## Plasmodium falciparum PF3D7_1115800 (Uncharacterized protein)

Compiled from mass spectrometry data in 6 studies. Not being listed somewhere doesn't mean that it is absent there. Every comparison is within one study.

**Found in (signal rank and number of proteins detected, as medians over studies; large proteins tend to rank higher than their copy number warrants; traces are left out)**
- gametocytes	no. 640 of 4300 (1 study)
- cultured cells (Plasmodium falciparum with Homo sapiens)	no. 650 of 2500 (1 study)
- asexual blood stage (Plasmodium falciparum with Homo sapiens)	no. 1000 of 5900 (1 study)
- cultured cells	no. 830 of 3800 (2 studies, 720 to 930)

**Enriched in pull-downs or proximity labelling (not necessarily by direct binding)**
- PF3D7_0306100-GFP pull-down vs control beads [GFP-trap pull-downs from nuclear extract of mixed-stage asexual Plasmodium falciparum 3D7 parasites]: 2.1× (n=4)
- PhIL1-BirA-GFP with biotin vs wild-type 3D7 with biotin [streptavidin pull-downs from Plasmodium falciparum PfPhIL1-BirA-GFP blood-stage parasites vs streptavidin pull-downs from Plasmodium falciparum 3D7 blood-stage parasites]: 4.7× (n=2)